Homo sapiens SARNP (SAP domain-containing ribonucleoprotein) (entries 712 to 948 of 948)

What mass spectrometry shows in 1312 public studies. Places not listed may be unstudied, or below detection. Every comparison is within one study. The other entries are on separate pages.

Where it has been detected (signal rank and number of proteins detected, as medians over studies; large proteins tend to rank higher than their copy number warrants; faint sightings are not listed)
• placental villi (Homo sapiens with Zika virus): no. 1900 of 3200 (1 study)
• Hs 578T cells: no. 2500 of 5500 (1 study)
• nasal mucosa: no. 2100 of 4000 (1 study)
• carotid atherosclerotic plaque: no. 2300 of 4400 (1 study)
• osteosarcoma cells: no. 2900 of 7100 (1 study)
• white matter: no. 1800 of 2600 (1 study)
• placental villi: no. 2000 of 3200 (1 study)
• HCCLM3 cells: no. 2700 of 5800 (1 study)
• 3D bone model: no. 2100 of 3300 (1 study)
• frontal cortex: no. 2700 of 5500 (2 studies, 2400 to 2900)
• hippocampus: no. 2500 of 4800 (3 studies, 1900 to 2800)
• right atrial appendage: no. 2300 of 3900 (1 study)
• giant cell tumor of bone cells: no. 3100 of 7000 (1 study)
• skull bone marrow: no. 2400 of 4300 (1 study)
• perirhinal cortex: no. 2600 of 4900 (1 study)
• cerebral cortex: no. 2800 of 5500 (5 studies, 220 to 3700)
• bone marrow mesenchymal stem cells: no. 2400 of 4000 (3 studies, 810 to 3200)
• entorhinal cortex: no. 2700 of 4800 (1 study)
• pelvis: no. 2900 of 5400 (1 study)
• olfactory mucosa: no. 2300 of 3300 (1 study)
• stratum corneum: no. 2300 of 3500 (1 study)
• TEX cells: no. 3200 of 6800 (1 study)
• placenta barrier model: no. 3400 of 7000 (1 study)
• osteoblasts: no. 3500 of 7100 (1 study)
• pelvis bone marrow: no. 3100 of 5500 (1 study)
• dentate gyrus: no. 2900 of 4900 (1 study)
• myocardium: no. 3300 of 6000 (1 study)
• intracellular in epithelial cells (Pseudomonas aeruginosa with Homo sapiens): no. 2900 of 4200 (1 study)
• CA1 region of hippocampus: no. 3500 of 5300 (1 study)
• cultured breast cell line: no. 4200 of 6900 (1 study)
• temporal cortex: no. 3700 of 5300 (1 study)

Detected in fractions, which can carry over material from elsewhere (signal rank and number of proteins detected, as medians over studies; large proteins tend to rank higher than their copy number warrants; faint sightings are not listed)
• HEK293F cells, nucleus: no. 98 of 5100 (1 study)
• MDA-MB-231 cells, nucleus: no. 93 of 4600 (1 study)
• activated naive B cells, nucleus: no. 14 of 86 (1 study)
• foreskin fibroblasts, nucleus: no. 110 of 4500 (1 study)
• HEK293 cells, nucleoplasm: no. 100 of 3700 (2 studies, 98 to 100)
• U-87 MG cells, histones: no. 54 of 320 (1 study)
• REH cells, nucleus: no. 120 of 1400 (1 study)
• KBM-7 cells, chromatin: no. 180 of 3200 (1 study)
• HEK293 cells, Sarkosyl-soluble fraction: no. 190 of 3300 (1 study)
• HAP1 cells, nucleus: no. 170 of 2400 (1 study)
• Jurkat cells, nucleus: no. 150 of 1900 (1 study)
• BLaER1 cells, chromatin: no. 250 of 4800 (1 study)
• SU-DHL-5 cells, chromatin: no. 220 of 3400 (1 study)
• activated naive B cells, membranes: no. 65 of 290 (1 study)
• HEK293 cells, chromatin: no. 270 of 4500 (1 study)
• BEAS-2B cells, nucleus: no. 260 of 3600 (1 study)
• U2OS cells, nucleus: no. 220 of 2300 (2 studies, 110 to 320)
• HEK293 cells, nucleus: no. 160 of 1200 (1 study)
• PANC-1 cells, culture medium: no. 250 of 2800 (1 study)
• HL-60 cells, nucleus: no. 210 of 1900 (1 study)
• HD-MB03 cells, nucleus: no. 250 of 2200 (1 study)
• stomach, ultrafiltrate below 10 kDa: no. 220 of 1700 (1 study)
• IMR-90 cells, soluble fraction: no. 450 of 7100 (1 study)
• MDS-L cells, nucleus: no. 290 of 2400 (1 study)
• activated naive B cells, organelles: no. 140 of 470 (1 study)
• MDA-MB-231 cells, perchloric acid-soluble fraction: no. 150 of 540 (1 study)
• endothelial cell-pericyte junctions, cell-cell junctions: no. 170 of 630 (1 study)
• U2OS cells, chromatin: no. 460 of 4400 (2 studies, 180 to 750)
• Huh7 cells, polysomes: no. 250 of 1100 (1 study)
• OE21 cells, culture medium: no. 260 of 1200 (1 study)
• colorectal cancer cell lines, culture medium: no. 490 of 4100 (1 study)
• RPE1 cells, chromatin: no. 530 of 4600 (1 study)
• MCF7 cells, nucleus: no. 250 of 980 (1 study)
• fetal cortex cerebroids, cellular CHAPS-soluble fraction: no. 430 of 2700 (1 study)
• A549 cells, nucleus: no. 330 of 1500 (1 study)
• HEK293F cells, sucrose cushion pellet: no. 420 of 2000 (1 study)
• umbilical vein endothelial cells, mitochondria (Homo sapiens with Acinetobacter baumannii): no. 470 of 2600 (1 study)
• HEK293 cells, mitochondria: no. 780 of 7000 (2 studies, 420 to 1100)
• pancreatic cancer cell lines, culture medium: no. 610 of 4100 (1 study)
• brain microvascular endothelial cells, culture medium: no. 390 of 1700 (1 study)
• engineered vascular tissue, soluble extract: no. 860 of 8100 (1 study)
• MIA PaCa-2 cells, membranes: no. 470 of 2300 (1 study)
• iPSC-derived motor neurons, synaptosomes: no. 570 of 3300 (1 study)
• U2OS cells, microtubule-enriched residue: no. 530 of 2800 (1 study)
• K562 cells, NP-40-soluble fraction: no. 780 of 5400 (1 study)
• HEK293F cells, cytoplasm: no. 810 of 5700 (1 study)
• lung cancer cell lines, culture medium: no. 710 of 4100 (1 study)
• cancer-associated fibroblasts, culture medium: no. 710 of 4100 (1 study)
• HCT116 cells, nucleus: no. 680 of 3500 (3 studies, 400 to 1300)
• HEK293 cells, culture medium: no. 580 of 2500 (1 study)
• HEK293T cells, lysosomes: no. 610 of 2700 (1 study)
• HBEC34-KT cells, culture medium: no. 880 of 5000 (1 study)
• hippocampus, lysis buffer extract: no. 820 of 4300 (1 study)
• MDA-MB-231 cells, cytosol: no. 850 of 4200 (1 study)
• iPSC-derived astrocytes, culture medium: no. 740 of 3100 (1 study)
• HEK293 cells, polysome fractions 11-20: no. 630 of 2300 (1 study)
• fibroblasts, mitochondria: no. 650 of 2300 (1 study)
• MEG-01 cells, secretome: no. 660 of 2300 (1 study)
• fibroblasts, nucleus: no. 1100 of 6600 (1 study)
• KM12L4a cells, culture medium: no. 740 of 2700 (1 study)
• fibroblasts, nucleus (Homo sapiens with Murine respirovirus): no. 1200 of 6600 (1 study)
• pancreatic ductal adenocarcinoma cells, secretome: no. 850 of 3100 (1 study)
• HNSCC cell lines, culture medium: no. 840 of 3000 (1 study)
• iPSC-derived cardiac fibroblast matrix, decellularized extracellular matrix: no. 1200 of 5700 (1 study)
• colorectal cancer organoids, culture medium: no. 950 of 3700 (1 study)
• MDA-MB-231 cells, membranes: no. 1000 of 4300 (1 study)
• PC-3 cells, membranes: no. 1100 of 4600 (1 study)
• naive pluripotent stem cells, chromatin: no. 1300 of 5600 (1 study)
• hippocampus, RIPA buffer extract: no. 1100 of 4200 (1 study)
• pancreatic cancer cell lines, cell surface: no. 1000 of 3600 (1 study)
• HEK293 cells, soluble fraction: no. 1200 of 4300 (1 study)
• LS1034 cells, culture medium: no. 1400 of 5700 (1 study)
• Huh7 cells, nucleus: no. 1200 of 4200 (1 study)
• HEK293T cells, microsomes: no. 1500 of 6400 (1 study)
• retina, lysis buffer extract: no. 1300 of 4400 (1 study)
• glioblastoma cells, mitochondria-associated membranes: no. 1800 of 7500 (1 study)

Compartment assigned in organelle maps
• nucleus: U2OS cells, HEK293 cells, SGBS preadipocytes, THP-1 cells

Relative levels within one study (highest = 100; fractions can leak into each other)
• embryonic stem cells 100, 2102Ep cells 65, foreskin fibroblasts 36
• medial ganglionic eminence 100, lateral ganglionic eminence 93, dorsal subventricular zone 52, cerebral cortex 35, down to subplate 13
• induced pluripotent stem cells 100, HUVEC 51, iPSC-derived endothelial cells 45
• fractions of trophectoderm stem cells: whole 100
• stromal vascular fraction 100, white adipose tissue 71, adipocytes 41
• K562 cells 100, Jurkat cells 94, SK-MEL-147 cells 75, MCF7 cells 63, down to NCI-H1975 cells 42
• MIA PaCa-2 cells 100, Panc 10.05 cells 83, HPAC cells 69, PANC-1 cells 60, down to AsPC-1 cells 51
• fractions of neural stem cells: nucleus 100, whole 25, cytosol 12

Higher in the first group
• human Calu-3 cells; SARS-CoV-2 infection (24 h) vs mock: 1.3-fold (n=3)
• human cerebral organoids derived from stem cells; day 25 vs day 0 of differentiation: 1.6-fold (n=4)
• human induced pluripotent stem cells 201B7 vs human dermal fibroblasts HDF1388 in culture; iPSC 201B7 vs parental dermal fibroblasts: 1.8-fold (n=3)
• small extracellular vesicles from the supernatant of human iPSC-derived astrocytes; JC polyomavirus infection (day 14) vs mock infection: 1.6-fold (n=4)
• small extracellular vesicles from the supernatant of human iPSC-derived astrocytes; JC polyomavirus infection (day 21) vs mock infection: 2-fold (n=4)
• human NGN3-inducible iPSC-derived neurons (NGN3m line) differentiated in culture; day 3 vs day 0 of doxycycline-induced NGN3 differentiation: 1.6-fold (n=3)
• human Ff-I01 iPSCs differentiated into hepatocyte-like cells in 2D culture; day 7 of differentiation vs day 0 iPSCs: 1.3-fold (n=3)
• liver tissue from patients with hepatocellular carcinoma; hepatocellular carcinoma tumor vs adjacent non-tumor tissue: 1.5-fold (n=124)
• formalin-fixed paraffin-embedded liver tissue from patients with hepatocellular carcinoma; lymphocyte-rich hepatocellular carcinoma vs adjacent normal tissue: 1.7-fold (n=13)
• in vitro polarized macrophages derived from blood monocytes of healthy donors; M1 polarization (LPS + IFN-gamma) vs M2 polarization (IL-4 + IL-13): 1.7-fold (n=3)
• neural progenitor cells differentiated from human induced pluripotent stem cells vs human induced pluripotent stem cells; neural progenitor cells vs pluripotent stem cells: 2.2-fold (n=6)
• culture supernatant of human N/TERT keratinocytes grown on fibronectin; HPV8-E7 wild type vs empty vector: quantified only in HPV8-E7 wt (n=6)
• formalin-fixed paraffin-embedded pancreas tissue from people; acinar cell carcinoma vs normal: 1.6-fold (n=9)
• formalin-fixed paraffin-embedded pancreas tissue from people; pancreatoblastoma vs normal: 2.4-fold (n=9)
• conditioned medium of human pancreatic stellate cells; SHP099 vs DMSO: 3-fold (n=3)
• formalin-fixed paraffin-embedded soft tissue sarcoma tumours from patients; synovial sarcoma vs undifferentiated pleomorphic sarcoma: 1.8-fold (n=8)
• human SW620 colorectal adenocarcinoma cells vs human SW480 colorectal adenocarcinoma cells; SW620 vs SW480 cells: 1.6-fold (n=3)
• chromatin fraction of human U2OS cells; H2O2 (60 min) vs untreated: 1.5-fold (n=4)

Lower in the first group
• human A549 lung carcinoma cells (lysate); actinomycin D + nutlin-3a vs untreated: 2.9-fold (n=3)
• human ASC/TERT1 adipose-derived mesenchymal stem cells carrying an empty vector; osteogenic induction for 14 days vs growth medium (day 0), mock control cells: 1.6-fold (n=3)
• sorted CD14++CD16- classical blood monocytes of adults; ARDS vs healthy control: 1.7-fold (n=4)
• chronically stimulated human primary CD8+ T cells expanded in culture; TWS119 (7 µmol/L) vs DMSO: 1.6-fold (n=3)
• 10-week cortical organoids differentiated from human induced pluripotent stem cells vs human induced pluripotent stem cells (UCLiOO017-A-1 line); cortical organoids (IDMA medium) vs undifferentiated iPSCs: 1.9-fold (n=3)
• 10-week cortical organoids differentiated from human induced pluripotent stem cells vs human induced pluripotent stem cells (UCLiOO017-A-1 line); cortical organoids (BrainPhys medium) vs undifferentiated iPSCs: 9.2-fold (n=3)
• human neocortex-derived neuroepithelial stem cell cultures; 30 days of differentiation vs undifferentiated stem cells: 1.6-fold (n=3)
• human neocortex-derived neuroepithelial stem cell cultures; 60 days of differentiation vs undifferentiated stem cells: 3.1-fold (n=3)
• human neocortex-derived neuroepithelial stem cell cultures; 90 days of differentiation vs undifferentiated stem cells: 2.2-fold (n=3)
• human gingival fibroblasts cultured in vitro; HSV-1 infection 48 h vs 0 h: 1.6-fold (n=3)
• human gingival fibroblasts cultured in vitro; HSV-1 infection 72 h vs 0 h: 1.5-fold (n=3)
• human HEK293T cells; MG132 vs DMSO in complete medium: 1.7-fold (n=4)
• human HEK293T cells; MG132 vs DMSO in cysteine-free medium: 2-fold (n=4)
• lysosomes purified from human HEK293T cells; LYSET knockout vs wild type: 4.3-fold (n=3)
• human induced pluripotent stem cells undergoing hepatogenic differentiation; day 12 of hepatogenic differentiation vs day 0 undifferentiated: 2.1-fold (n=4)
• human induced pluripotent stem cells undergoing hepatogenic differentiation; day 12 of HC3X differentiation vs day 0 undifferentiated: 2.5-fold (n=4)
• human induced pluripotent stem cells undergoing hepatogenic differentiation; day 20 of HC3X differentiation vs day 0 undifferentiated: 2.3-fold (n=4)
• human HT-1080 fibrosarcoma cells; miR-940 overexpression vs control pre-miR transfection: 1.8-fold (n=4)
• human Huh7 hepatoma cells; MERS-CoV infection (24 h) vs mock: 1.4-fold (n=3)
• human hiPSC-derived Ngn2-induced neurons vs human hiPSCs; Ngn2-induced neurons (18 days) vs hiPSCs: 3.1-fold (n=2)
• human iPSC-derived NGN2-induced glial-free excitatory neurons (igNeurons) differentiated from iPSCs; day 40 neurons vs undifferentiated iPSCs: 3-fold (n=3)
• human iPSC-derived cells carrying doxycycline-inducible NGN2, cultured feeder-free; day 7 of neuronal induction vs undifferentiated iPSCs: 1.6-fold (n=3)
• human iPSC-derived cells carrying doxycycline-inducible NGN2, cultured feeder-free; day 14 of neuronal induction vs undifferentiated iPSCs: 2-fold (n=3)
• human iPSC-derived endothelial cells vs human induced pluripotent stem cells; iPSC-derived endothelial cells (day 21) vs undifferentiated iPSCs: 2.2-fold (n=3)
• human induced pluripotent stem cells differentiated into keratinocytes in culture; day 17 of differentiation vs day 0: 2.2-fold (n=5)
• human iPSC-derived (KOLF2.1J) neurons differentiated for 21 days; H1N1 (MOI 5, 5 days) vs mock infection: 2-fold (n=3)
• human iPSC-derived (KOLF2.1J) neurons differentiated for 21 days; HSV-1 (MOI 0.1, 5 days) vs mock infection: 4.3-fold (n=3)
• human iPSC-derived (KOLF2.1J) neurons differentiated for 21 days; HSV-1 (MOI 1, 5 days) vs mock infection: 9.1-fold (n=3)
• human Ff-I01 iPSCs differentiated into hepatocyte-like cells in 2D culture; day 21 of differentiation vs day 0 iPSCs: 1.7-fold (n=3)
• human jejunal enteroids derived from adult stem cells; apical-out suspension culture vs Matrigel culture, both in differentiation medium for 6 days: 1.5-fold (n=4)
• lysosomes isolated by Lyso-IP from human K562 CRISPRi cells (total lysosomal extract); MYLIP knockdown vs non-targeting control: 1.6-fold (n=3)
• lysosomes isolated by Lyso-IP from human K562 CRISPRi cells (total lysosomal extract); ATP6V1E1 knockdown vs non-targeting control: 1.6-fold (n=3)
• kidney organoids differentiated from human induced pluripotent stem cells; day 34 vs day 22 of differentiation: 1.9-fold (n=3)
• human LNCaP prostate cancer cells vs human RWPE-1 benign prostate epithelial cells; LNCaP prostate cancer cells vs benign RWPE-1 cells, both in MEM: 1.6-fold (n=3)
• airway cells laser-microdissected from human lung tissue sections; fibrotic uninvolved airways vs non-fibrotic control airways: 2.2-fold (n=6)
• airway cells laser-microdissected from human lung tissue sections; fibrotic honeycomb airways vs non-fibrotic control airways: 2.2-fold (n=6)
• human MDA-MB-231 breast cancer cells; palbociclib (7 days) vs DMSO, in serum-containing medium: 1.6-fold (n=2)
• human MDA-MB-231 breast cancer cells; palbociclib (7 days) vs DMSO, serum-free medium for the last 24 h: 1.4-fold (n=3)
• human OV231 ovarian cancer cells; wheldone (1 µM, 24 h) vs DMSO: 1.7-fold (n=3)
• human PaTu-8902 pancreatic cancer cells; 5 uM brequinar (24 h) vs DMSO: 1.4-fold (n=3)
• human PC3 prostate cancer cells vs human RWPE-1 benign prostate epithelial cells; PC3 prostate cancer cells vs benign RWPE-1 cells, both in MEM: 1.7-fold (n=3)
• human ReNcell neural stem cells differentiated into neurons; day 18 vs day 0 of neuronal induction, 2D culture: 1.4-fold (n=2)
• human ReNcell neural stem cells differentiated into neurons; day 18 vs day 0 of neuronal induction, 3D culture: 2.7-fold (n=2)
• human RPE1 cells arrested in G1 with palbociclib; palbociclib 6 days vs 2 days: 1.3-fold (n=3)
• human RPE1 cells arrested in G1 with palbociclib; palbociclib alone (enlarged) vs palbociclib plus Torin1 for 6 days: 1.4-fold (n=3)
• full-thickness skin biopsies from leg wounds of healthy older adults; 2 days after wounding vs 1 day after wounding: 1.8-fold (n=14)
• full-thickness skin biopsies from leg wounds of healthy older adults; 7 days after wounding vs 1 day after wounding: 1.5-fold (n=14)
• human SNU-C5 colorectal cancer cells; EPEC-1 TirAA infection (2 h) vs uninfected: 1.3-fold (n=2)
• intact dorsal forebrain-enriched telencephalic organoids grown from human H9 embryonic stem cells; day 90 vs day 60: 1.3-fold (n=3)
• human THP-1 cells; Semliki Forest virus infection vs mock: 1.9-fold (n=4)
• culture supernatant of human THP-1 cells; TNF plus cycloheximide (24 h) vs before treatment: 1.8-fold (n=4)
• human U251 glioblastoma cells under continuous temozolomide treatment; temozolomide for 10 days vs untreated: 1.5-fold (n=5)
• culture supernatant of human U937 cells; IDN-6556 added to TNF plus Smac mimetic (7 h): 2-fold (n=4)
• human WI-38 fibroblast cells; aging vs control: 1.9-fold

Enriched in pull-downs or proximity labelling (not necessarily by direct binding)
• anti-HA pull-downs from human A549 cells expressing HA-tagged viral proteins; HA-SARS-CoV ORF9b pull-down vs control pull-down: 7-fold (n=4)
• EdU-labelled chromatin pull-downs from human cultured cells; 1 µM EdU vs no EdU: quantified only in 1 µM EdU (n=3)
• EdU-labelled chromatin pull-downs from human cultured cells; 50 µM EdU vs no EdU: quantified only in 50 µM EdU (n=3)
• streptavidin BioID pull-downs from human HEK293 T-REx Flp-In cells; BirA*-ALKBH5 pull-down vs BirA* alone: 5.2-fold (n=3)
• streptavidin pull-downs of biotinylated nuclear proteins from human HCT116 cells; RBM42-APEX2 pull-down vs parental control without APEX2, both etoposide-treated: quantified only in RBM42-APEX2 etoposide (n=3)
• immunoprecipitates from human HCT116 cells; GSK3B pull-down vs mouse IgG, both DMSO 30 min: quantified only in GSK3B DMSO (n=4)
• nascent DNA iPOND pull-downs from human HCT116 cells; EdU-biotin nascent DNA pull-down vs no biotin-azide control: quantified only in untreated (n=3)
• streptavidin pull-downs of biotinylated proteins from human HEK293 Flp-In T-REx cells expressing FLAG-TurboID constructs; full-length RNPS1-TurboID vs NLS-TurboID control: quantified only in RNPS1 full-length (n=4)
• streptavidin pull-downs of biotinylated proteins from human HEK293 Flp-In T-REx cells expressing FLAG-TurboID constructs; RNPS1 C-terminal deletion-TurboID vs NLS-TurboID control: quantified only in RNPS1 DelC (n=4)
• streptavidin pull-downs of biotinylated proteins from human HEK293 Flp-In T-REx cells expressing FLAG-TurboID constructs; RNPS1 RRM-TurboID vs NLS-TurboID control: quantified only in RNPS1 RRM (n=4)
• anti-menin immunoprecipitation from human Hs 578T cells; anti-menin IP vs beads without antibody: quantified only in Menin IP (n=3)
• anti-Flag BAR pull-downs from human MCF7-Tet-Off cells with inducible ERα-Flag; ERα-Flag BAR without doxycycline vs with doxycycline (ERα-Flag silenced): 3.2-fold (n=3)
• RIME pull-downs from human OCI-Ly7 lymphoma cells; anti-BCOR pull-down vs rabbit IgG, DMSO-treated cells: 5.1-fold (n=4)
• immunoprecipitates from human U2OS cells; anti-SUMO2/3 IP vs control IgG IP, in SENP3 knockout cells: 24-fold (n=3)

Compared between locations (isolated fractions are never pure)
• Homo sapiens; embryonal carcinoma cells vs foreskin fibroblasts: 2-fold higher (n=3)
• Homo sapiens; primary adipocytes vs stromal vascular fraction: 2.3-fold lower (n=7)
• Homo sapiens; CD8+ T cells vs B cells: 1.7-fold lower (n=4)
• cortical brain tissue of healthy adult humans; isolated cerebral vessels vs bulk cortical tissue: 2.7-fold lower (n=4)
• Homo sapiens cultured cells; nucleus vs cytoplasm in mock-infected cells: 23-fold higher (n=4)
• Homo sapiens; cultured fibroblasts vs cultured keratinocytes: 2.7-fold lower (n=5)
• Homo sapiens; embryonic stem cells vs foreskin fibroblasts: 2.7-fold higher (n=3)
• Homo sapiens; fibroblasts vs embryonic stem cells: 1.8-fold lower (n=3)
• Homo sapiens foreskin fibroblasts; nuclear vs cytoplasmic fraction, mock-infected: 30-fold higher (n=3)
• Homo sapiens HEK293F cells; nuclear fraction vs cytoplasmic fraction: 11-fold higher (n=4)
• Homo sapiens; HepG2 cells vs PH5CH hepatocytes: 1.7-fold lower (n=3)
• Homo sapiens; HUVECs vs iPSCs: 2-fold lower (n=3)
• Homo sapiens iPSC-derived cortical neurons; neurites vs somata, wild-type ZNF804A: 2.2-fold lower (n=5)
• sorted cells of the IDH1-mutant astrocytoma-derived line LGG275 after growth factor withdrawal; CD44-negative GLAST-negative oligodendrocyte-like cells vs CD44-positive GLAST-positive astrocyte-like cells: 1.7-fold higher (n=3)
• human neural stem cells; nucleus vs whole cell input: 3.9-fold higher (n=4)
• human neural stem cells; nucleus vs cytosol: 7.7-fold higher (n=4)
• Homo sapiens; PC3 vs 22RV1 cells, both vehicle controls in full medium: 2.2-fold lower (n=2)
• Homo sapiens; SCC-25 cells vs HSC-6 cells: 1.6-fold lower (n=3)
• formalin-fixed paraffin-embedded mid-gestation human fetal brain tissue (14-16 gestational weeks); spinal cord vs cerebral cortex: 2.4-fold lower (n=6)
• human SW480 colorectal cancer cells; small extracellular vesicles vs cell lysate: quantified only in SW480 lysate (n=3)
• human SW480 colorectal cancer cells; small membrane-bound remnants vs cell lysate: quantified only in SW480 lysate (n=3)
• human SW620 colorectal cancer cells; small membrane-bound remnants vs cell lysate: quantified only in SW620 lysate (n=3)

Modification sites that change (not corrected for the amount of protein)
• K119 acetylation (P82979): human JJN3 multiple myeloma cells; KANSL2 knockout vs wild type: 1.4-fold higher (n=4)
• K28 acetylation (P82979): human HAP1 cells; MS-275 (3 µM, 24 h) vs untreated: 1.3-fold lower (n=3)
• S115 phosphorylation (P82979): human BL-2 Burkitt lymphoma cells; 30 min anti-IgM stimulation vs unstimulated, both with DMSO solvent: 2.7-fold lower (n=2)
• S162 phosphorylation (P82979): human HaCaT cells; 10% serum (10 min) vs untreated: 2.8-fold higher (n=4)
• S162 and/or S163 and/or S165 phosphorylation (P82979): human PANC-1 pancreatic carcinoma cells; vvDD-IL2 vaccinia virus infection vs mock: 1.3-fold lower (n=4)
• S163 phosphorylation (P82979): human ML-1 cells; 10% serum (10 min) vs untreated: 62-fold lower (n=4)
• S163 phosphorylation (P82979): human retinal pigment epithelial cells; okadaic acid vs untreated: 1.6-fold higher (n=3)
• S163 phosphorylation (P82979): human RPE1 epithelial cells; DYRK1B-SFB overexpression (doxycycline, 36 h) vs DYRK1B control line: 2.4-fold higher (n=2)
• S163 phosphorylation (P82979): human RPE-1 retinal pigment epithelial cells; DYRK1A(WT)-SFB overexpression vs parental: 1.9-fold lower (n=4)
• S163 phosphorylation (P82979): human RPE-1 retinal pigment epithelial cells; kinase-dead DYRK1A(K188R)-SFB vs wild-type DYRK1A-SFB overexpression: 1.4-fold higher (n=4)
• S165 phosphorylation (P82979): human SU-DHL-4 cells; additional 10% serum (10 min) vs untreated: 29-fold lower (n=4)
• S168 phosphorylation (P82979): human HCT116 cells; Salmonella infection (30 min) vs uninfected: 2.8-fold higher (n=3)
• S168 phosphorylation (P82979): human HCT116 cells; Salmonella infection (2 h) vs uninfected: 2.3-fold higher (n=3)